**OSJNBa0032G11.13 Os03g0844100 protein, Oryza sativa**

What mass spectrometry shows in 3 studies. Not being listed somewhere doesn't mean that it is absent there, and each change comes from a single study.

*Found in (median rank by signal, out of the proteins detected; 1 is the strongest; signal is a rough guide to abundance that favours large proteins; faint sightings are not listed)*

seed — rank 1700 of 6000 (1 study)
leaf — rank 2700 of 7700 (2 studies, 2400 to 3000)
seedling — rank 2800 of 4200 (1 study)